# Cell-surface glycoproteins of a human pancreatic stellate cell line (rows 1–175 of 1753)

Pancreatic stellate cells are the main cancer-associated fibroblasts in pancreatic tumours. A human stellate cell line was labeled with Ac4ManNAz, an azido sugar incorporated into sialylated surface glycoproteins. These were tagged with alkyne-biotin by click chemistry, enriched on streptavidin and identified by mass spectrometry.

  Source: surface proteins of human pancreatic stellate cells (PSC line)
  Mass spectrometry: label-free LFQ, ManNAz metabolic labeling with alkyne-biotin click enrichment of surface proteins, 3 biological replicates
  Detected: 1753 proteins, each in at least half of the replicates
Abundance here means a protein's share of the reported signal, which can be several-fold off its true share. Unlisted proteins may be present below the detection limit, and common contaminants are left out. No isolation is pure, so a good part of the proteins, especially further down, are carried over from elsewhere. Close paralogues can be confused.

Aminopeptidase N (ANPEP): 40000 ppm, annotated in: cell membrane; CD166 antigen (ALCAM): 24000 ppm, annotated in: cell membrane and cell projection; Amino acid transporter heavy chain SLC3A2 (SLC3A2): 23000 ppm, annotated in: apical cell membrane and cell membrane; Integrin alpha-V (ITGAV): 21000 ppm, annotated in: cell membrane and cell junction; Platelet-derived growth factor receptor beta (PDGFRB): 20000 ppm, annotated in: cell membrane and cytoplasmic vesicle; Integrin beta-1 (ITGB1): 19000 ppm, annotated in: cell membrane and cell projection; Plasminogen activator inhibitor 1 (SERPINE1): 16000 ppm, annotated in: secreted; Integrin alpha-5 (ITGA5): 16000 ppm, annotated in: cell membrane and cell junction; Prolyl endopeptidase FAP (FAP): 16000 ppm, annotated in: cell surface and cell membrane; Prolow-density lipoprotein receptor-related protein 1 (LRP1): 16000 ppm, annotated in: cell membrane and membrane; Integrin beta-5 (ITGB5): 15000 ppm, annotated in: cell membrane; Neuropilin-1 (NRP1): 15000 ppm, annotated in: secreted and mitochondrion; Dipeptidyl peptidase 4 (DPP4): 14000 ppm, annotated in: secreted and cell membrane; Integrin alpha-2 (ITGA2): 11000 ppm, annotated in: membrane; Cadherin-2 (CDH2): 10000 ppm, annotated in: cell membrane and sarcolemma; CD44 antigen (CD44): 10000 ppm, annotated in: cell membrane and cell projection; Integrin alpha-1 (ITGA1): 10000 ppm, annotated in: membrane; Transforming growth factor-beta-induced protein ig-h3 (TGFBI): 9400 ppm, annotated in: secreted and extracellular space; Inactive tyrosine-protein kinase 7 (PTK7): 9200 ppm, annotated in: membrane and cell junction; Neutral amino acid transporter B(0) (SLC1A5): 9100 ppm, annotated in: cell membrane and melanosome; Epidermal growth factor receptor (EGFR): 8600 ppm, annotated in: cell membrane and endoplasmic reticulum; Transferrin receptor protein 1 (TFRC): 7900 ppm, annotated in: cell membrane and melanosome; Basigin (BSG): 7800 ppm, annotated in: melanosome and cell membrane; Anion exchange protein (SLC4A7): 7600 ppm.
Vasorin (VASN): 7400 ppm, annotated in: membrane and secreted; Integrin alpha-3 (ITGA3): 7100 ppm, annotated in: cell membrane and cell projection; Discoidin, CUB and LCCL domain-containing protein 2 (DCBLD2): 6800 ppm, annotated in: membrane; Matrix metalloproteinase-14 (MMP14): 6800 ppm, annotated in: cell membrane and melanosome; Endoglin (ENG): 6700 ppm, annotated in: cell membrane; Endothelial protein C receptor (PROCR): 6600 ppm, annotated in: membrane; Neuroplastin (NPTN): 6100 ppm, annotated in: cell membrane and postsynaptic density; Fibronectin (FN1): 6000 ppm, annotated in: secreted and extracellular space; Serpin H1 (SERPINH1): 5900 ppm, annotated in: endoplasmic reticulum; Plectin (PLEC): 5900 ppm, annotated in: cytoplasm and cytoskeleton; C-type mannose receptor 2 (MRC2): 5700 ppm, annotated in: membrane; Large neutral amino acids transporter small subunit 1 (SLC7A5): 5600 ppm, annotated in: apical cell membrane and cell membrane; Platelet-derived growth factor receptor alpha (PDGFRA): 5500 ppm, annotated in: cell membrane and cell projection; Annexin A2 (ANXA2/ANXA2P2): 5400 ppm, annotated in: secreted and extracellular space; Multidrug resistance-associated protein 1 (ABCC1): 4900 ppm, annotated in: cell membrane and basolateral cell membrane; Poliovirus receptor (PVR): 4900 ppm, annotated in: cell membrane and secreted; Tubulin beta-4B chain (TUBB4B): 4700 ppm, annotated in: cytoplasm and cytoskeleton; Trophoblast glycoprotein (TPBG): 4600 ppm, annotated in: cell membrane; Endothelin-converting enzyme 1 (ECE1): 4600 ppm, annotated in: cell membrane; Stalled ribosome sensor GCN1 (GCN1): 4600 ppm, annotated in: cytoplasm; Dystroglycan 1 (DAG1): 4500 ppm, annotated in: secreted and extracellular space; CD99 antigen (CD99): 4400 ppm, annotated in: membrane; Endosialin (CD248): 4300 ppm, annotated in: membrane; CD109 antigen (CD109): 4200 ppm, annotated in: cell membrane.
Teneurin-3 (TENM3): 4200 ppm, annotated in: cell membrane and cell projection; Anoctamin-6 (ANO6): 4200 ppm, annotated in: cell membrane; ATP binding cassette subfamily A member 8 (ABCA8): 4100 ppm; Tubulin alpha-1C chain (TUBA1C): 3900 ppm, annotated in: cytoplasm and cytoskeleton; Integrin beta-6 (ITGB6): 3900 ppm, annotated in: cell membrane and cell junction; EMILIN-1 (EMILIN1): 3900 ppm, annotated in: secreted and extracellular space; ADP/ATP translocase 3 (SLC25A6): 3800 ppm, annotated in: mitochondrion and membrane; Protein FAM234A (FAM234A): 3800 ppm, annotated in: membrane; Discoidin domain-containing receptor 2 (DDR2): 3700 ppm, annotated in: cell membrane; Protocadherin Fat 4 (FAT4): 3600 ppm, annotated in: membrane; Desmoplakin (DSP): 3600 ppm, annotated in: cell junction and desmosome; Sodium/hydrogen exchanger 1 (SLC9A1): 3500 ppm, annotated in: cell membrane and basolateral cell membrane; Prostaglandin F2 receptor negative regulator (PTGFRN): 3400 ppm, annotated in: endoplasmic reticulum and Golgi; Sodium/potassium-transporting ATPase subunit beta-3 (ATP1B3): 3300 ppm, annotated in: apical cell membrane and basolateral cell membrane; Propionyl-CoA carboxylase alpha chain, mitochondrial (PCCA): 3300 ppm, annotated in: mitochondrion; Solute carrier family 25 member 3 (SLC25A3): 3300 ppm, annotated in: mitochondrion; Plexin-A1 (PLXNA1): 3300 ppm, annotated in: cell membrane; Nectin-3 (NECTIN3): 3200 ppm, annotated in: cell membrane and postsynaptic cell membrane; HLA class I histocompatibility antigen, A alpha chain (HLA-A): 3200 ppm, annotated in: cell membrane and endoplasmic reticulum; Versican core protein (VCAN): 3100 ppm, annotated in: secreted and extracellular space; CD276 antigen (CD276): 3000 ppm, annotated in: membrane; Integrin alpha-4 (ITGA4): 3000 ppm, annotated in: membrane; Sodium/potassium-transporting ATPase subunit alpha-1 (ATP1A1): 3000 ppm, annotated in: cell membrane and basolateral cell membrane; Chondroitin sulfate proteoglycan 4 (CSPG4): 3000 ppm, annotated in: cell membrane and apical cell membrane.
Plexin-B2 (PLXNB2): 2900 ppm, annotated in: cell membrane; Lysophosphatidic acid receptor 1 (LPAR1): 2600 ppm, annotated in: cell surface and cell membrane; Plexin-D1 (PLXND1): 2500 ppm, annotated in: cell membrane and cell projection; Adhesion G protein-coupled receptor E5 (ADGRE5): 2400 ppm, annotated in: cell membrane and secreted; UDP-glucose 6-dehydrogenase (UGDH): 2400 ppm; Very-long-chain 3-oxoacyl-CoA reductase (HSD17B12): 2400 ppm, annotated in: endoplasmic reticulum; Methylcrotonoyl-CoA carboxylase subunit alpha, mitochondrial (MCCC1): 2400 ppm, annotated in: mitochondrion; Choline transporter-like protein 2 (SLC44A2): 2400 ppm, annotated in: cell membrane and mitochondrion; Protocadherin-7 (PCDH7): 2300 ppm, annotated in: cell membrane; Neprilysin (MME): 2300 ppm, annotated in: cell membrane; Glypican-1 (GPC1): 2300 ppm, annotated in: cell membrane and endosome; Cytochrome b-c1 complex subunit 2, mitochondrial (UQCRC2): 2200 ppm, annotated in: mitochondrion; Cysteine and glycine-rich protein 1 (CSRP1): 2200 ppm, annotated in: nucleus; Fibulin-2 (FBLN2): 2200 ppm, annotated in: secreted and extracellular space; CD82 antigen (CD82): 2200 ppm, annotated in: cell membrane and cytoplasmic vesicle; Lactadherin (MFGE8): 2200 ppm, annotated in: membrane and secreted; Bifunctional 3'-phosphoadenosine 5'-phosphosulfate synthase 2 (PAPSS2): 2100 ppm; Fatty acid CoA ligase Acsl3 (ACSL3): 2100 ppm, annotated in: mitochondrion and peroxisome; Neuropilin-2 (NRP2): 2100 ppm, annotated in: membrane and secreted; Filamin-C (FLNC): 2100 ppm, annotated in: cytoplasm and membrane; Roundabout homolog 1 (ROBO1): 2100 ppm, annotated in: cell membrane and cell projection; Solute carrier family 12 member 2 (SLC12A2): 2000 ppm, annotated in: basolateral cell membrane; Galectin-1 (LGALS1): 2000 ppm, annotated in: secreted and extracellular space; Matrix remodeling-associated protein 8 (MXRA8): 2000 ppm, annotated in: cell membrane and cell junction.
Membrane cofactor protein (CD46): 2000 ppm, annotated in: cytoplasmic vesicle and secretory vesicle; Nectin-2 (NECTIN2): 2000 ppm, annotated in: cell membrane; Cell surface hyaluronidase CEMIP2 (CEMIP2): 2000 ppm, annotated in: cell membrane; CREB-binding protein (CREBBP): 1900 ppm, annotated in: cytoplasm and nucleus; Neuronal cell adhesion molecule (NRCAM): 1900 ppm, annotated in: cell membrane and cell projection; Receptor-type tyrosine-protein phosphatase mu (PTPRM): 1900 ppm, annotated in: cell membrane; Receptor-type tyrosine-protein phosphatase gamma (PTPRG): 1900 ppm, annotated in: membrane; Carboxypeptidase M (CPM): 1900 ppm, annotated in: cell membrane; Tumor necrosis factor receptor superfamily member 6 (FAS): 1800 ppm, annotated in: cell membrane and membrane raft; High affinity copper uptake protein 1 (SLC31A1): 1800 ppm, annotated in: cell membrane and early endosome membrane; Major prion protein (PRNP): 1800 ppm, annotated in: cell membrane and Golgi; Volume-regulated anion channel subunit LRRC8D (LRRC8D): 1800 ppm, annotated in: cell membrane and endoplasmic reticulum; T-complex protein 1 subunit theta (CCT8): 1800 ppm, annotated in: cytoplasm and cytoskeleton; Receptor-type tyrosine-protein phosphatase alpha (PTPRA): 1800 ppm, annotated in: cell membrane and cell junction; Kin of IRRE-like protein 1 (KIRREL1): 1700 ppm, annotated in: cell membrane; Isocitrate dehydrogenase [NADP], mitochondrial (IDH2): 1600 ppm, annotated in: mitochondrion; Polyubiquitin-C (UBC): 1600 ppm, annotated in: cytoplasm and nucleus; Ephrin type-A receptor 2 (EPHA2): 1600 ppm, annotated in: cell membrane and cell projection; ATP-binding cassette sub-family C member 4 (ABCC4): 1600 ppm, annotated in: basolateral cell membrane and apical cell membrane; Neuroblast differentiation-associated protein AHNAK (AHNAK): 1600 ppm, annotated in: nucleus; Neurogenic locus notch homolog protein 2 (NOTCH2): 1600 ppm, annotated in: cell membrane and nucleus; Coiled-coil domain-containing protein 80 (CCDC80): 1600 ppm, annotated in: secreted and extracellular space; Discoidin, CUB and LCCL domain-containing protein 1 (DCBLD1): 1500 ppm, annotated in: membrane; CD151 antigen (CD151): 1500 ppm, annotated in: cell membrane.
Junction plakoglobin (JUP): 1500 ppm, annotated in: cell junction and adherens junction; Protocadherin gamma-C3 (PCDHGC3): 1500 ppm, annotated in: cell membrane; Atrial natriuretic peptide receptor 2 (NPR2): 1500 ppm, annotated in: cell membrane; CD99 antigen-like protein 2 (CD99L2): 1500 ppm, annotated in: cell membrane and cell junction; Myosin-9 (MYH9): 1500 ppm, annotated in: cytoplasm and cytoskeleton; Sulfide:quinone oxidoreductase, mitochondrial (SQOR): 1500 ppm, annotated in: mitochondrion; Thy-1 membrane glycoprotein (THY1): 1500 ppm, annotated in: cell membrane; ATP synthase F(1) complex subunit alpha, mitochondrial (ATP5F1A): 1500 ppm, annotated in: mitochondrion and cell membrane; Filamin A (FLNA): 1400 ppm; Plexin domain-containing protein 2 (PLXDC2): 1400 ppm, annotated in: membrane; Plexin-A2 (PLXNA2): 1400 ppm, annotated in: cell membrane; Piezo-type mechanosensitive ion channel component 1 (PIEZO1): 1400 ppm, annotated in: endoplasmic reticulum and cell membrane; Receptor-type tyrosine-protein phosphatase eta (PTPRJ): 1400 ppm, annotated in: cell membrane and cell projection; Small ribosomal subunit protein uS13 (RPS18): 1400 ppm, annotated in: cytoplasm; Tyrosine-protein kinase JAK1 (JAK1): 1400 ppm, annotated in: endomembrane system; Alpha-enolase (ENO1): 1400 ppm, annotated in: cytoplasm and cell membrane; Interleukin-6 receptor subunit beta (IL6ST): 1300 ppm, annotated in: cell membrane and secreted; Syndecan-2 (SDC2): 1300 ppm, annotated in: membrane; Intercellular adhesion molecule 1 (ICAM1): 1300 ppm, annotated in: membrane; Receptor-type tyrosine-protein phosphatase kappa (PTPRK): 1200 ppm, annotated in: cell junction and adherens junction; Glutathione hydrolase 5 proenzyme (GGT5): 1200 ppm, annotated in: membrane; Ephrin-B1 (EFNB1): 1200 ppm, annotated in: cell membrane and membrane raft; Voltage-dependent calcium channel subunit alpha-2/delta-1 (CACNA2D1): 1200 ppm, annotated in: membrane and cell membrane; Adenylate cyclase type 9 (ADCY9): 1200 ppm, annotated in: cell membrane.
Anthrax toxin receptor 1 (ANTXR1): 1200 ppm, annotated in: cell membrane and cell projection; Anthrax toxin receptor 2 (ANTXR2): 1200 ppm, annotated in: cell membrane and endoplasmic reticulum; TGF-beta receptor type-2 (TGFBR2): 1100 ppm, annotated in: cell membrane and membrane raft; Low-density lipoprotein receptor (LDLR): 1100 ppm, annotated in: cell membrane and membrane; Talin-1 (TLN1): 1100 ppm, annotated in: cell projection and ruffle membrane; Phospholipid-transporting ATPase ABCA1 (ABCA1): 1100 ppm, annotated in: cell membrane and endosome; Nicastrin (NCSTN): 1100 ppm, annotated in: membrane and cytoplasmic vesicle membrane; Glyceraldehyde-3-phosphate dehydrogenase (GAPDH): 1100 ppm, annotated in: cytoplasm and cytosol; Cystine/glutamate transporter (SLC7A11): 1100 ppm, annotated in: cell membrane and cell projection; Integrin alpha-11 (ITGA11): 1100 ppm, annotated in: membrane; EH domain-containing protein 2 (EHD2): 1100 ppm, annotated in: cell membrane and membrane; Peroxidasin homolog (PXDN): 1100 ppm, annotated in: secreted and extracellular space; Vimentin (VIM): 1100 ppm, annotated in: cytoplasm and cytoskeleton; Myelin protein zero-like protein 1 (MPZL1): 1100 ppm, annotated in: membrane; Mitochondrial adenyl nucleotide antiporter SLC25A24 (SLC25A24): 1100 ppm, annotated in: mitochondrion; Volume-regulated anion channel subunit LRRC8A (LRRC8A): 1100 ppm, annotated in: cell membrane and lysosome; Elongation factor Tu, mitochondrial (TUFM): 1100 ppm, annotated in: mitochondrion; Tyrosine-protein kinase receptor UFO (AXL): 1100 ppm, annotated in: cell membrane; Adhesion G protein-coupled receptor L2 (ADGRL2): 1100 ppm, annotated in: postsynaptic cell membrane; Tubulin beta-6 chain (TUBB6): 1000 ppm, annotated in: cytoplasm and cytoskeleton; Protein transport protein Sec61 subunit alpha isoform 1 (SEC61A1): 1000 ppm, annotated in: endoplasmic reticulum; 5'-nucleotidase (NT5E): 1000 ppm, annotated in: cell membrane; Catenin delta-1 (CTNND1): 1000 ppm, annotated in: cell junction and adherens junction; ATP synthase F(0) complex subunit f, mitochondrial (ATP5MF): 980 ppm, annotated in: mitochondrion.
Target of Nesh-SH3 (ABI3BP): 980 ppm, annotated in: secreted; Integrin beta-3 (ITGB3): 970 ppm, annotated in: cell membrane and cell projection; Small ribosomal subunit protein uS9 (RPS16): 960 ppm, annotated in: cytoplasm and nucleus; Teneurin-4 (TENM4): 960 ppm, annotated in: cell membrane and cell projection; Small ribosomal subunit protein uS7 (RPS5): 960 ppm, annotated in: cytoplasm and nucleus; Proton-coupled zinc antiporter SLC30A1 (SLC30A1): 930 ppm, annotated in: cell membrane and basolateral cell membrane; Peroxiredoxin-1 (PRDX1): 910 ppm, annotated in: cytoplasm and melanosome.

Fibroblast and activated-stellate markers are prominent: PDGF receptor beta and alpha, fibroblast activation protein (FAP), DPP4, CD166 and N-cadherin. Neuropilin-1 and LRP1 are also well represented. Secreted matrix proteins such as fibronectin and TGFBI appear, likely because they adhere to the cell surface. Values are each protein's share of the total signal in the sample, not absolute amounts.